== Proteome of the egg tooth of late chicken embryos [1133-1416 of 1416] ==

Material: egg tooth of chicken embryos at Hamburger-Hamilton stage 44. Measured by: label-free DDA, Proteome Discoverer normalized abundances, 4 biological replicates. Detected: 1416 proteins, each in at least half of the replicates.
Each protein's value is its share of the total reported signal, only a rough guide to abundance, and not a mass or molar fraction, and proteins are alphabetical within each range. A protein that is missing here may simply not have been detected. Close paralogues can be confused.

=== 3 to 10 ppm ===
1ALA (A Chain A, ANNEXIN V); 3L73 (D Chain D, MITOCHONDRIAL CYTOCHROME C1, HEME PROTEIN); 711683A (cytochrome b5 fragment); AAY41735.1 (EF hand-containing protein 1); AFK84018.1 (interleukin enhancer binding factor 3-like protein); AKR1A1 (Aldo-keto reductase family 1 member A1); ATG4B (Cysteine protease ATG4B); ATP2A2 (Sarcoplasmic/endoplasmic reticulum calcium ATPase 2); ATXN3 (Ataxin-3); AUD54495.1 (OVA, partial); AUD54651.1 (OVA, partial); AUD54768.1 (OVA, partial); BAA24137.1 (high molecular mass nuclear antigen, partial); BAC15533.1 (ATP/ADP antiporter); BASP1 (Brain acid soluble protein 1 homolog); CAA76273.1 (apolipoprotein AIV); CAG31273.1 (hypothetical protein RCJMB04_4j4); CAG32311.1 (hypothetical protein RCJMB04_22n3); CAG32493.1 (hypothetical protein RCJMB04_27f19); CAH65364.1 (hypothetical protein RCJMB04_22h1); CAMK2D (Calcium/calmodulin-dependent protein kinase type II delta chain); CBU88024.1 (unnamed protein product); CDC37 (Hsp90 co-chaperone Cdc37); CTTN1 (Src substrate protein p85).
CYB5A (Cytochrome b5); DER (D-erythrulose reductase); DKC1 (H/ACA ribonucleoprotein complex subunit DKC1); EIF2A (Eukaryotic translation initiation factor 2A); GID8 (Glucose-induced degradation protein 8 homolog); NAE1 (NEDD8-activating enzyme E1 regulatory subunit); NP_001006363.1 (ras-related protein Rab-5A); NP_001007887.1 (AP-1 complex subunit mu-1); NP_001034345.3 (elongation factor-like GTPase 1); NP_001161200.2 (alpha-N-acetylgalactosaminidase precursor); NP_001184217.1 (3-ketoacyl-CoA thiolase, peroxisomal); NP_001186179.1 (E3 ubiquitin-protein ligase RBX1); NP_001258079.1 (vacuolar protein sorting-associated protein 16 homolog); NP_001264438.1 (cytochrome c oxidase subunit VIa polypeptide 1 isoform 1); NP_001264606.1 (V-type proton ATPase subunit G 1); NP_001264969.1 (retinol-binding protein 5); NP_001265025.1 (ATP synthase subunit gamma, mitochondrial isoform 1); NP_001265035.1 (ADP-sugar pyrophosphatase); NP_001376453.1 (tether containing UBX domain for GLUT4); NP_001383125.1 (jupiter microtubule associated homolog 2); NP_001383196.1 (LSM8 homolog, U6 small nuclear RNA associated); NP_001383244.1 (septin-5 isoform 3); NP_001384819.1 (transmembrane emp24 domain-containing protein 2 isoform 1 precursor); NP_001385236.1 (vitellogenin-3 precursor).
NP_990274.1 (peroxisomal multifunctional enzyme type 2); RAB18 (Ras-related protein Rab-18); XP_001232755.2 (protein FAM83C); XP_001233703.5 (protein mab-21-like 4); XP_003640379.2 (calcium/calmodulin-dependent protein kinase type 1D isoform X1); XP_004937680.2 (early endosome antigen 1 isoform X1); XP_004942322.1 (STE20-like serine/threonine-protein kinase isoform X1); XP_004947510.2 (ubiquitin conjugation factor E4 B isoform X1); XP_015141770.1 (epidermal growth factor receptor kinase substrate 8-like protein 2); XP_015146313.1 (far upstream element-binding protein 1 isoform X1); XP_015148407.1 (mesencephalic astrocyte-derived neurotrophic factor isoform X1); XP_015149269.1 (ras GTPase-activating protein-binding protein 1 isoform X1); XP_015150861.1 (growth factor receptor-bound protein 2 isoform X1); XP_015152905.1 (phospholipase DDHD2 isoform X3); XP_015154137.1 (secretory carrier-associated membrane protein 3); XP_040502806.1 (prefoldin subunit 1 isoform X1); XP_040506010.1 (unconventional myosin-Ic isoform X1); XP_040513169.1 (proteolipid protein 2); XP_040515848.1 (adenosylhomocysteinase 3 isoform X1); XP_040516498.1 (desumoylating isopeptidase 1); XP_040520739.2 (protein FAM83A isoform X1); XP_040522434.1 (glutathione S-transferase isoform X1); XP_040525770.1 (glutamine amidotransferase-like class 1 domain-containing protein 3, mitochondrial); XP_040526686.1 (ADP/ATP translocase 2).
XP_040531135.1 (ADP-ribosylation factor-like protein 3 isoform X3); XP_040534685.1 (translation initiation factor eIF-2B subunit epsilon isoform X2); XP_040540716.1 (glutathione S-transferase theta-1 isoform X1); XP_040545877.1 (PITH domain-containing protein 1); XP_040546896.1 (dnaJ homolog subfamily A member 1 isoform X2); XP_040547387.1 (peptidyl-prolyl cis-trans isomerase-like 1 isoform X1); XP_040547571.1 (LEM domain-containing protein 2); XP_040548998.1 (transportin-2); XP_040555914.1 (ras-related protein Rab-41 isoform X1); XP_040560669.1 (UMP-CMP kinase isoform X1); XP_046763000.1 (B-cell receptor-associated protein 29 isoform X1); XP_046763964.1 (ras-related protein Rab-9A isoform X1); XP_046764821.1 (cytoplasmic FMR1-interacting protein 1 isoform X1); XP_046767744.1 (small nuclear ribonucleoprotein Sm D1 isoform X1); XP_046770075.1 (terminal nucleotidyltransferase 5A isoform X1); XP_046770365.1 (CD2-associated protein isoform X5); XP_046772796.1 (epididymis-specific alpha-mannosidase); XP_046775804.1 (surfactant protein A2 isoform X1); XP_046780627.1 (beta-hexosaminidase subunit alpha isoform X2); XP_046787570.1 (serine/threonine-protein phosphatase 2A 55 kDa regulatory subunit B alpha isoform isoform X1); XP_046789648.1 (dual specificity mitogen-activated protein kinase kinase 2 isoform X1); XP_046790166.1 (methionine--tRNA ligase, cytoplasmic isoform X1); XP_046791454.1 (nuclear pore complex protein Nup155); XP_414548.2 (FAS-associated factor 2).
XP_420183.3 (alpha-galactosidase A); XP_426543.4 (thioredoxin-dependent peroxide reductase, mitochondrial isoform X1).

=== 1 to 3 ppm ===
AAA48859.1 (Ig light chain); AAB19996.1; AAN63562.1 (aconitase precursor); AAQ14488.1 (collapsin response mediator protein-2B); AAQ20009.1 (heterogeneous nuclear ribonucleoprotein H1-like protein); ACTN2 (Alpha-actinin-2); AUD54583.1 (OVA, partial); AUD54719.1 (OVA, partial); AUD54780.1 (OVA, partial); CAG30950.1 (hypothetical protein RCJMB04_1c14); CAG31019.1 (hypothetical protein RCJMB04_1j22).
CAG31415.1 (hypothetical protein RCJMB04_6c15); CAG31568.1 (hypothetical protein RCJMB04_8c2); CAG32388.1 (hypothetical protein RCJMB04_24e8); CAG32419.1 (hypothetical protein RCJMB04_24p12, partial); CAH65310.1 (hypothetical protein RCJMB04_16p8); CCE26532.1 (interleukin-36 receptor antagonist); CDM63441.1 (unnamed protein product); COL6A3 (Collagen alpha-3(VI) chain); EFTUD2 (116 kDa U5 small nuclear ribonucleoprotein component); GLG1 (Golgi apparatus protein 1); HOPX (Homeodomain-only protein).
KCTD7 (BTB/POZ domain-containing protein KCTD7); MACROH2A1 (Core histone macro-H2A.1); NDE1 (Nuclear distribution protein nudE homolog 1); NP_001012569.1 (ras-related protein Rab-11B); NP_001034578.1 (vesicle-associated membrane protein 3); NP_001165209.1 (copine-1); NP_001170800.3 (LIM and SH3 domain protein 1); NP_001180504.1 (importin subunit alpha-4); NP_001180598.1 (lupus La protein); NP_001185549.1 (pyruvate dehydrogenase E1 component subunit beta, mitochondrial); NP_001230519.2 (aldo-keto reductase family 1, member B1-like).
NP_001263315.2 (ovalbumin-related protein X); NP_001264321.1 (nucleoporin Nup37); NP_001264322.1 (aldo-keto reductase family 1 member D1); NP_001264576.1 (adenine phosphoribosyltransferase isoform 1); NP_001264601.1 (ras-related protein Rab-32); NP_001338969.1 (tropomyosin alpha-3 chain isoform c); NP_001376212.1 (vacuolar protein sorting-associated protein 29 isoform 1); NP_001376506.1 (stomatin-like protein 2, mitochondrial); NP_001382851.1 (vitamin K epoxide reductase complex subunit 1 precursor); NP_001383548.1 (cytosolic endo-beta-N-acetylglucosaminidase); NP_001384056.1 (vitronectin precirsor precursor).
NP_990441.1 (DNA topoisomerase 1); NT5C3A (Cytosolic 5'-nucleotidase 3A); NUBP2 (Cytosolic Fe-S cluster assembly factor NUBP2); PSPC1 (Paraspeckle component 1); RAB11A (Ras-related protein Rab-11A); RAB5C (Ras-related protein Rab-5C); SBDS (Ribosome maturation protein SBDS); SERPINH1 (Serpin H1); SKIC8 (Superkiller complex protein 8); SMAP2 (Stromal membrane-associated protein 2); UBA5 (Ubiquitin-like modifier-activating enzyme 5).
XP_001232616.1 (mitogen-activated protein kinase 14 isoform X1); XP_001233014.1 (catechol O-methyltransferase); XP_001234838.3 (cytosolic phospholipase A2 epsilon isoform X1); XP_003643462.2 (apolipoprotein A-II); XP_004945878.4 (golgin subfamily A member 2 isoform X1); XP_004947909.1 (adenylate kinase 2, mitochondrial isoform X1); XP_004950962.2 (2-amino-3-ketobutyrate coenzyme A ligase, mitochondrial); XP_015128130.1 (serine/threonine-protein phosphatase PP1-alpha catalytic subunit); XP_015129129.3 (N-terminal kinase-like protein isoform X1); XP_015132519.2 (fatty acid CoA ligase Acsl3 isoform X1); XP_015133785.1 (septin-6 isoform X1).
XP_015134526.1 (secretory carrier-associated membrane protein 2); XP_015137995.1 (ras-related protein Rab-31 isoform X1); XP_015139007.1 (serine and arginine rich splicing factor 7 like isoform X1); XP_015142607.2 (cytosolic phospholipase A2 beta isoform X1); XP_015145572.2 (ATP-binding cassette sub-family B member 6); XP_015145903.2 (flavin-containing monooxygenase 5-like); XP_015146985.1 (retinal rod rhodopsin-sensitive cGMP 3',5'-cyclic phosphodiesterase subunit delta isoform X1); XP_015148452.2 (microphthalmia-associated transcription factor isoform X1); XP_025002444.2 (E3 SUMO-protein ligase RanBP2 isoform X1); XP_040501873.1 (fatty acyl-CoA hydrolase precursor, medium chain isoform X1); XP_040502784.1 (annexin A6 isoform X2).
XP_040505230.1 (long-chain fatty acid transport protein 4); XP_040505811.1 (C-Jun-amino-terminal kinase-interacting protein 4 isoform X1); XP_040509891.1 (2-hydroxyacyl-CoA lyase 2 isoform X1); XP_040510923.1 (proteasome activator complex subunit 1 isoform X1); XP_040511033.1 (NTPase KAP family P-loop domain-containing protein 1); XP_040516137.2 (omega-amidase NIT2); XP_040519905.1 (protein-glutamine gamma-glutamyltransferase 5-like); XP_040521223.1 (epiplakin isoform X2); XP_040522019.1 (RAB11-binding protein RELCH isoform X1); XP_040525408.1 (nucleoporin-62 C-terminal-like protein isoform X1); XP_040525459.1 (UDP-N-acetylglucosamine--peptide N-acetylglucosaminyltransferase 110 kDa subunit isoform X1).
XP_040532486.1 (nck-associated protein 1 isoform X1); XP_040536524.1 (ras-related protein Rab-8B isoform X1); XP_040537828.1 (aminoacylase-1 isoform X2); XP_040537836.1 (protein ABHD14B); XP_040538192.1 (THUMP domain-containing protein 3 isoform X1); XP_040538467.1 (leucine--tRNA ligase, cytoplasmic isoform X1); XP_040539835.1 (nodal modulator 1 isoform X1); XP_040546179.1 (zinc finger protein ZPR1 isoform X1); XP_040546600.2 (transgelin-2 isoform X2, partial); XP_040546613.1 (keratin, type I cytoskeletal 9); XP_040547573.1 (inositol 1,4,5-trisphosphate receptor type 3 isoform X2).
XP_040549663.1 (protein canopy homolog 2); XP_040550940.1 (B-cell receptor-associated protein 31 isoform X1); XP_040551554.1 (uncharacterized protein LOC121109775 isoform X1); XP_040551955.1 (epiplakin isoform X1); XP_040554766.1 (SH3 domain-binding glutamic acid-rich-like protein isoform X1); XP_046758816.1 (oxysterol-binding protein-related protein 2 isoform X2); XP_046762966.1 (carboxypeptidase A2 isoform X3); XP_046765352.1 (methylosome subunit pICln); XP_046767301.1 (protein disulfide-isomerase A4 isoform X1); XP_046768944.1 (unconventional myosin-VI isoform X1); XP_046769733.1 (protein phosphatase 1B isoform X1).
XP_046769951.1 (40S ribosomal protein S12 isoform X2); XP_046771715.1 (serine/threonine-protein kinase 26 isoform X1); XP_046772105.1 (MOB kinase activator 1B isoform X2); XP_046774158.1 (nucleobindin-2 isoform X1); XP_046780618.1 (ADP-dependent glucokinase isoform X1); XP_046780920.1 (ceramide synthase 3 isoform X1); XP_046781473.1 (programmed cell death protein 5 isoform X1); XP_046782958.1 (GTP-binding protein SAR1b isoform X1); XP_046787505.1 (interleukin 1 receptor antagonist isoform X2); XP_046788452.1 (tripartite motif-containing protein 29 isoform X1); XP_046798422.1 (protein phosphatase 1A isoform X1).
XP_046798445.1 (signal recognition particle 54 kDa protein); XP_414513.1 (catenin alpha-1); XP_416314.3 (mitochondrial 10-formyltetrahydrofolate dehydrogenase isoform X1); XP_419331.1 (U2 small nuclear ribonucleoprotein B''); XP_420536.2 (ras GTPase-activating protein-binding protein 2 isoform X1); XP_421589.2 (GTP-binding protein SAR1a); XP_422784.3 (actin-like protein 6A).

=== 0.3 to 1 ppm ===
AAO49721.1; AAS49584.1 (ribosomal protein S3, partial); AUD54701.1 (OVA, partial); BAA21479.1; BAB78469.1 (nuclear protein matrin 3); BAU68249.1 (type II alpha-keratin IIB); CAG31561.1 (hypothetical protein RCJMB04_8a2); CAG32097.1 (hypothetical protein RCJMB04_17k12); CAH65170.1 (hypothetical protein RCJMB04_5g1); CAH65183.1 (hypothetical protein RCJMB04_6f15).
COL1A1 (Collagen alpha-1(I) chain); JAB84495.1 (ubiquitin specific peptidase 9); NHERF1 (Na(+)/H(+) exchange regulatory cofactor NHE-RF1); NP_001026089.2 (cold shock domain-containing protein E1 isoform 1); NP_001026131.2 (kelch-like protein 18); NP_001341600.1 (calponin-3); NP_001382913.1 (hypoxia up-regulated protein 1 precursor); PGRMC1 (Membrane-associated progesterone receptor component 1); PPP2CA (Serine/threonine-protein phosphatase 2A catalytic subunit alpha isoform); RAB8A (Ras-related protein Rab-8A).
XP_001235196.4 (protein qua-1); XP_004943190.2 (1-phosphatidylinositol phosphodiesterase-like); XP_015135861.1 (heterogeneous nuclear ribonucleoprotein K isoform X1); XP_015137214.1 (cleavage and polyadenylation specificity factor subunit 6 isoform X1); XP_015138435.3 (protein LYRIC isoform X1); XP_015142595.2 (cytosolic phospholipase A2 epsilon-like isoform X1); XP_015151875.2 (elongation factor 1-alpha 2 isoform X1); XP_015155915.1 (heterogeneous nuclear ribonucleoprotein K isoform X1); XP_024998196.2 (glutathione synthetase); XP_025001281.2 (spectrin beta chain, non-erythrocytic 2 isoform X1).
XP_025002447.2 (cysteine and glycine-rich protein 2 isoform X1); XP_025010555.1 (heterogeneous nuclear ribonucleoprotein H isoform X5); XP_040508999.1 (chromobox protein homolog 1 isoform X1); XP_040509735.1 (epidermal growth factor receptor substrate 15-like 1 isoform X1); XP_040513485.1 (phytanoyl-CoA dioxygenase, peroxisomal); XP_040533307.1 (WD repeat-containing protein 47); XP_040543116.1 (phosphatidylinositol transfer protein alpha isoform); XP_040545892.1 (regulator of chromosome condensation isoform X1); XP_040546434.1 (vacuolar protein sorting-associated protein 26B); XP_046754528.1 (vesicle-associated membrane protein 2 isoform X1).
XP_046758207.1 (epsin-3 isoform X1); XP_046759528.1 (regulator of chromosome condensation isoform X1); XP_046760033.1 (high mobility group protein HMG-I/HMG-Y isoform X2); XP_046764486.1 (selenide, water dikinase 1 isoform X1); XP_046780240.1 (exocyst complex component 2 isoform X1); XP_046783534.1 (ran-binding protein 9 isoform X1); XP_417010.5 (LIM domain only protein 7 isoform X2); XP_418370.1 (V-type proton ATPase subunit C 1); XP_418632.2 (glycylpeptide N-tetradecanoyltransferase 2); XP_425654.4 (lysosomal Pro-X carboxypeptidase isoform X1).
XP_425690.2 (RNA-binding protein 39 isoform X1); YBX1 (Y-box-binding protein 1).

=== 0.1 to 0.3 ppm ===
AHA62416.1 (epidermal differentiation protein); AXB87366.1; NP_001264499.2 (putative hydroxypyruvate isomerase); PCNA (Proliferating cell nuclear antigen); XP_015145893.2 (cysteine-rich protein 2 isoform X1); XP_046769285.1 (myristoylated alanine-rich C-kinase substrate isoform X1).